## Eukaryotic initiation factor 4A-I (EIF4A1) in Bos taurus

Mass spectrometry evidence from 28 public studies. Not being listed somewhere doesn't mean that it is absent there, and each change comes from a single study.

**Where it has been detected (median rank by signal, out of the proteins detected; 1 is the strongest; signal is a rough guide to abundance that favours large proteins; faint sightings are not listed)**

MDBK cells [rank 89 of 3100 (1 study)]
MDBK cells (Bos taurus with Caprine alphaherpesvirus 1) [rank 95 of 3100 (1 study)]
myoblasts [rank 120 of 4800 (1 study)]
blastocyst [rank 84 of 2200 (2 studies, 59 to 110)]
embryo [rank 96 of 1700 (1 study)]
corpus luteum [rank 100 of 1700 (1 study)]
endometrial epithelial cells [rank 100 of 1700 (1 study)]
soft palate epithelial cells (Bos taurus with Foot-and-mouth disease virus) [rank 160 of 2400 (1 study)]
kidney [rank 280 of 5200 (1 study)]
testis [rank 260 of 4400 (1 study)]
oocytes [rank 120 of 700 (2 studies, 110 to 140)]
peripheral blood lymphocytes [rank 250 of 1900 (1 study)]
8-12 cell embryo [rank 250 of 1600 (1 study)]
granulosa cells [rank 420 of 4100 (1 study)]
cumulus cells [rank 320 of 2100 (1 study)]
milk somatic cells [rank 300 of 1500 (1 study)]
rumen epithelium [rank 440 of 3000 (1 study)]
4-6 cell embryo [rank 460 of 1600 (1 study)]
anterior pituitary [rank 800 of 3800 (1 study)]
submandibular gland [rank 760 of 3100 (1 study)]
rumen wall [rank 350 of 560 (1 study)]
arcuate nucleus [rank 1200 of 4300 (1 study)]
sperm [rank 960 of 1700 (3 studies, 780 to 1100)]

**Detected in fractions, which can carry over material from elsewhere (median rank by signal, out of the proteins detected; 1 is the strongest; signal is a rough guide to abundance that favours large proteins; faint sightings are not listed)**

uterine fluid, extracellular vesicles [rank 150 of 2100 (1 study)]
BL20 cells, extracellular vesicles (Bos taurus with Theileria annulata) [rank 92 of 810 (1 study)]
oviduct, decellularized extracellular matrix [rank 180 of 2500 (1 study)]
endometrium, decellularized extracellular matrix [rank 170 of 1900 (1 study)]
ovarian medulla, decellularized extracellular matrix [rank 190 of 2200 (1 study)]
ovarian cortex, decellularized extracellular matrix [rank 180 of 1900 (1 study)]

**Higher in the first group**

pools of 4 in vivo-developed embryos from Holstein donor cows; blastocyst vs 8-12 cell stage: 2.1× (n=4)
small extracellular vesicles isolated by ultracentrifugation from foetal bovine serum; heat inactivation after EV depletion vs no heat inactivation: 1.6× (n=3)
small extracellular vesicles isolated by ultracentrifugation from foetal bovine serum; heat inactivation after EV depletion vs heat inactivation before EV depletion: 1.9× (n=3)

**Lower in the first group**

corpus luteum of German Fleckvieh dairy cows; estrous cycle day 8-12 vs day 5-7: 2.5× (n=8)
primary bovine myoblast lines derived from skeletal muscle and expanded in culture; conventional differentiation medium vs undifferentiated myoblasts in myoblast medium: 2.3× (n=2)